== Proteome of cultured Amycolatopsis mediterranei S699 and a rifamycin-analog-producing mutant (1 to 205 of 1438) ==

Amycolatopsis mediterranei is a soil actinomycete that makes the antibiotic rifamycin, a polyketide built on a 3-amino-5-hydroxybenzoic acid (AHBA) starter unit. Cultures of the wild-type strain S699 and of a derived mutant that makes 24-desmethylrifamycin B were harvested after 42 and 96 hours. Whole cells were lysed in SDS buffer with heat–freeze cycles and bead beating, and the soluble proteins were digested and identified by shotgun mass spectrometry. This page does not separate strains or time points.

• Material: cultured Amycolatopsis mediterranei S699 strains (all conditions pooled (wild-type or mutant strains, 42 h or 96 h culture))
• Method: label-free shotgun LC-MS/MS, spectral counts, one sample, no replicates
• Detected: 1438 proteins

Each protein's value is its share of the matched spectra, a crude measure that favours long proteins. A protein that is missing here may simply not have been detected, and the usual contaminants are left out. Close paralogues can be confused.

1. groE – 60 kDa chaperonin	2.9%
2. tuf – Elongation factor Tu	1.8%
3. pnp – Polyribonucleotide nucleotidyltransferase	1.4%
4. RAM_41245 – Dipeptide/oligopeptide ABC transporter periplasmic protein	1.1%
5. gapA – Glyceraldehyde-3-phosphate dehydrogenase	0.99%
6. katG – Catalase-peroxidase	0.96%
7. clpC – ATP-dependent Clp protease ATP-binding subunit ClpC	0.86%
8. rpoC – DNA-directed RNA polymerase subunit beta'	0.84%
9. pgi – Glucose-6-phosphate isomerase	0.81%
10. rpoB – DNA-directed RNA polymerase subunit beta	0.76%
11. pgk – Phosphoglycerate kinase	0.75%
12. acnA – Aconitate hydratase 1	0.74%
13. atpA – ATP synthase subunit alpha	0.7%
14. talA – Transaldolase	0.7%
15. dnaK – Chaperone protein DnaK	0.65%
16. tig – Trigger factor	0.62%
17. RAM_03835 – Uncharacterized protein	0.61%
18. AMED_1520 – CRP/FNR family transcriptional regulator	0.59%
19. rpsA – 30S ribosomal protein S1	0.59%
20. sucC – Succinate--CoA ligase	0.58%
21. AMED_2362 – ABC transport system substrate-binding protein	0.56%
22. rpoA – DNA-directed RNA polymerase subunit alpha	0.55%
23. atpD – ATP synthase subunit beta	0.55%
24. tktA – Transketolase	0.54%
25. fusA – Elongation factor G	0.53%
26. eno – Enolase	0.53%
27. kgd – Alpha-ketoglutarate decarboxylase	0.52%
28. ilvC – Ketol-acid reductoisomerase (NADP(+))	0.52%
29. livK – Periplasmic substrate-binding component of ABC-type branched-chain amino acid transport system	0.51%
30. sucB – Dihydrolipoamide acetyltransferase component of pyruvate dehydrogenase complex	0.51%
31. AMED_8698 – Periplasmic substrate-binding component of ABC-type metal ion transport system	0.51%
32. icd – Isocitrate dehydrogenase	0.49%
33. serA – D-3-phosphoglycerate dehydrogenase	0.49%
34. AMED_0094 – YncI copper-binding domain-containing protein	0.48%
35. ald – Alanine dehydrogenase	0.47%
36. clpB – Chaperone protein ClpB	0.47%
37. nrdA – Ribonucleoside-diphosphate reductase	0.47%
38. rifK – AHBA synthase	0.46%
39. tsf – Elongation factor Ts	0.44%
40. acsA – Acetyl-coenzyme A synthetase	0.44%
41. galE – UDP-glucose 4-epimerase	0.44%
42. rplB – 50S ribosomal protein L2	0.41%
43. glnA – Glutamine synthetase	0.4%
44. rpsD – 30S ribosomal protein S4	0.4%
45. ahcY – Adenosylhomocysteinase	0.39%
46. RAM_34975 – Aminopeptidase N	0.38%
47. mdh – Malate dehydrogenase	0.38%
48. secA – Protein translocase subunit SecA	0.36%
49. pepA – Probable cytosol aminopeptidase	0.35%
50. pdhD – Dihydrolipoyl dehydrogenase	0.34%
51. fbiC – FO synthase	0.34%
52. sucD – Succinate--CoA ligase	0.34%
53. sodA – Superoxide dismutase	0.34%
54. fgd – F420-dependent glucose-6-phosphate dehydrogenase	0.31%
55. rpsG – 30S ribosomal protein S7	0.31%
56. fbaA – Fructose-bisphosphate aldolase, class II	0.3%
57. rpsB – 30S ribosomal protein S2	0.3%
58. gltA – Citrate synthase	0.29%
59. RAM_07940 – Bifunctional aldehyde dehydrogenase/enoyl-CoA hydratase	0.29%
60. ilvA – Threonine dehydratase	0.29%
61. RAM_02195 – Membrane spanning protein	0.28%
62. alaS – Alanine--tRNA ligase	0.28%
63. RAM_09100 – Uncharacterized protein	0.27%
64. hupB – DNA-binding protein HU-beta	0.27%
65. pfk – Pyrophosphate--fructose 6-phosphate 1-phosphotransferase	0.27%
66. rplM – 50S ribosomal protein L13	0.27%
67. xylF – Periplasmic substrate-binding component of ABC-type xylose transport system	0.27%
68. atpH – ATP synthase subunit delta	0.27%
69. rplL – 50S ribosomal protein L7/L12	0.26%
70. RAM_32010 – Glycine amidinotransferase	0.26%
71. AMED_4990 – FHA domain-containing protein	0.25%
72. thiC – Phosphomethylpyrimidine synthase	0.25%
73. clpP – ATP-dependent Clp protease proteolytic subunit	0.25%
74. RAM_47580 – Phosphatase	0.25%
75. RAM_02020 – 6-phosphogluconate dehydrogenase, decarboxylating	0.24%
76. gpm – 2,3-bisphosphoglycerate-dependent phosphoglycerate mutase	0.24%
77. leuA – 2-isopropylmalate synthase	0.24%
78. RAM_12555 – Pyruvate kinase	0.24%
79. rpsP – 30S ribosomal protein S16	0.24%
80. rplF – 50S ribosomal protein L6	0.24%
81. AMED_1328 – Methyltransferase domain-containing protein	0.24%
82. pspA – Phage shock protein A	0.24%
83. fixA – Electron transfer flavoprotein beta subunit	0.23%
84. AMED_1151 – Peptidase M16	0.23%
85. AMED_2321 – Luciferase-like domain-containing protein	0.23%
86. rplJ – 50S ribosomal protein L10	0.23%
87. glyA – Serine hydroxymethyltransferase	0.23%
88. prcB – Proteasome subunit beta	0.23%
89. gnd – 6-phosphogluconate dehydrogenase	0.23%
90. rplC – 50S ribosomal protein L3	0.23%
91. AMED_3241 – Methyltransferase	0.23%
92. RAM_46195 – Phosphate-binding protein PstS	0.23%
93. galM – Aldose 1-epimerase	0.22%
94. metK – S-adenosylmethionine synthase	0.22%
95. ftsZ – Cell division protein FtsZ	0.22%
96. aceE – Pyruvate dehydrogenase E1 component	0.22%
97. sufC – Fe-S cluster assembly ATP-binding protein	0.22%
98. arc – AAA ATPase forming ring-shaped complexes	0.22%
99. RAM_35575 – Dihydrolipoyl dehydrogenase	0.22%
100. RAM_12125 – Uncharacterized protein	0.22%
101. AMED_6780 – Putative oxidoreductase	0.22%
102. AMED_4940 – Enoyl-[acyl-carrier-protein] reductase	0.21%
103. fnr – CRP/FNR family transcriptional regulator	0.21%
104. RAM_13525 – Delta-1-pyrroline-5-carboxylate dehydrogenase	0.21%
105. rplV – 50S ribosomal protein L22	0.21%
106. AMED_0997 – Acyl-CoA dehydrogenase	0.21%
107. tpiA – Triosephosphate isomerase	0.21%
108. thrC – Threonine synthase	0.21%
109. RAM_43695 – Molybdate ABC transporter periplasmic protein	0.2%
110. AMED_0650 – Methyltransferase type 11	0.2%
111. RAM_03265 – DNTP-hexose glycosyl transferase	0.2%
112. serC – Phosphoserine aminotransferase	0.2%
113. AMED_1249 – PadR family transcriptional regulator	0.2%
114. AMED_4166 – Acetyl/propionyl-CoA carboxylase, biotin carboxylase subunit fused with biotin carboxyl carrier subunit and carboxyltransferase subunit	0.2%
115. rplE – 50S ribosomal protein L5	0.2%
116. O52561 – Putative cytochrome P450 monooxygenase	0.2%
117. RAM_04365 – ABC transporter substrate-binding protein	0.19%
118. AMED_2025 – Short-chain dehydrogenase/reductase SDR	0.19%
119. AMED_9215 – M20/M25/M40 family peptidase	0.19%
120. RAM_42685 – UTP--glucose-1-phosphate uridylyltransferase	0.19%
121. glf – UDP-galactopyranose mutase	0.19%
122. sseA – Sulfurtransferase	0.19%
123. rpsE – 30S ribosomal protein S5	0.19%
124. rho – Transcription termination factor Rho	0.19%
125. pepD – Putative serine protease PepD	0.19%
126. RAM_40360 – Adenosylmethionine-8-amino-7-oxononanoate transaminase	0.19%
127. infB – Translation initiation factor IF-2	0.19%
128. rplD – 50S ribosomal protein L4	0.19%
129. RAM_03975 – NAD-dependent aldehyde dehydrogenase	0.18%
130. RAM_08405 – Electron transfer flavoprotein alpha subunit	0.18%
131. rifE – Rifamycin polyketide synthase	0.18%
132. dnaN – DNA polymerase III subunit beta	0.18%
133. manB – Phosphomannomutase	0.18%
134. AMED_1150 – Peptidase M16	0.18%
135. RAM_12395 – Aminotransferase	0.18%
136. gatA – Glutamyl-tRNA(Gln) amidotransferase subunit A	0.18%
137. nusG – Transcription termination/antitermination protein NusG	0.18%
138. AMED_6829 – ABC transport system ATP-binding protein	0.18%
139. pafA – Pup--protein ligase	0.17%
140. sufD – Fe-S cluster assembly protein SufD	0.17%
141. rpsC – 30S ribosomal protein S3	0.17%
142. rpsI – 30S ribosomal protein S9	0.17%
143. rifO – RifO	0.17%
144. ssuD – Putative monooxygenase	0.17%
145. fumC – Fumarate hydratase class II	0.17%
146. rplO – 50S ribosomal protein L15	0.17%
147. RAM_47230 – ABC transporter substrate-binding protein	0.16%
148. zwf – Glucose-6-phosphate 1-dehydrogenase	0.16%
149. AMED_2744 – XRE family transcriptional regulator	0.16%
150. rplI – 50S ribosomal protein L9	0.16%
151. hemD – Uroporphyrinogen-III synthase	0.16%
152. ilvD – Dihydroxy-acid dehydratase	0.16%
153. RAM_35585 – Uncharacterized protein	0.16%
154. proS – Proline--tRNA ligase	0.16%
155. ndh – NADH dehydrogenase	0.16%
156. qcrA – Ubiquinol-cytochrome c reductase iron-sulfur subunit	0.16%
157. rplA – 50S ribosomal protein L1	0.16%
158. gatB – Aspartyl/glutamyl-tRNA(Asn/Gln) amidotransferase subunit B	0.16%
159. RAM_25205 – MoxR-like ATPase	0.16%
160. rpsH – 30S ribosomal protein S8	0.15%
161. rpsQ – 30S ribosomal protein S17	0.15%
162. AMED_2185 – Aldo/keto reductase	0.15%
163. gcvT – Aminomethyltransferase	0.15%
164. AMED_0033 – Uncharacterized protein	0.15%
165. glyS – Glycine--tRNA ligase	0.15%
166. sfcA – Malic enzyme	0.15%
167. typA – GTP-binding protein TypA	0.15%
168. guaB – IMP dehydrogenase	0.15%
169. RAM_41670 – Uncharacterized protein	0.15%
170. ahpC – Alkyl hydroperoxide reductase/thiol specific antioxidant	0.15%
171. RAM_04395 – Uncharacterized protein	0.15%
172. RAM_10670 – 3-oxoacyl-(Acyl carrier protein) synthase II	0.15%
173. atpG – ATP synthase gamma chain	0.14%
174. RAM_01175 – Glycosyl transferase	0.14%
175. rpsS – 30S ribosomal protein S19	0.14%
176. AMED_8317 – Molybdenum cofactor biosynthesis protein	0.14%
177. AMED_2491 – Histidine kinase	0.14%
178. greA – Transcription elongation factor GreA	0.14%
179. AMED_0035 – Peptidyl-prolyl cis-trans isomerase	0.14%
180. polA – DNA polymerase I	0.14%
181. birA – Biotin-[acetyl-CoA-carboxylase] ligase	0.14%
182. RAM_14380 – Fe-S cluster assembly protein SufB	0.14%
183. AMED_4873 – X-Pro dipeptidase	0.14%
184. AMED_0651 – Transketolase N-terminal subunit	0.14%
185. paaG – Enoyl-CoA hydratase	0.13%
186. RAM_09695 – Malate synthase	0.13%
187. RAM_08015 – Putative acyltransferase	0.13%
188. RAM_08690 – Lysyl tRNA synthetase-like protein	0.13%
189. paaH – 3-hydroxybutyryl-CoA dehydrogenase	0.13%
190. frr – Ribosome-recycling factor	0.13%
191. leuB – 3-isopropylmalate dehydrogenase	0.13%
192. AMED_2805 – Oxppcycle protein	0.13%
193. gyrA – DNA gyrase subunit A	0.13%
194. adk – Adenylate kinase	0.13%
195. AMED_0723 – ESAT-6-like protein	0.13%
196. RAM_47270 – Pyruvate dehydrogenase E1 component subunit beta	0.13%
197. htpG – Chaperone protein HtpG	0.13%
198. AMED_0652 – Transketolase C-terminal subunit	0.13%
199. otsB – Trehalose-phosphatase/glycoside hydrolase	0.13%
200. cspA – Cold shock protein CspA	0.13%
201. AMED_2973 – DUF885 domain-containing protein	0.13%
202. AMED_9245 – Peptidase	0.13%
203. AMED_6707 – Ribonuclease	0.13%
204. AMED_0864 – Primosomal protein	0.13%
205. AMED_6231 – Condensation domain-containing protein involved in non-ribosomal peptide synthesis	0.13%

Chaperones (GroEL, DnaK, ClpC), elongation factors and the glycolytic and pentose phosphate enzymes lead the list, as expected for a growing bacterium. Several substrate-binding proteins of ABC transporters rank high, which fits a soil organism that scavenges peptides, amino acids and metals. RifK, the AHBA synthase that supplies the rifamycin starter unit, is among the fifty most abundant proteins.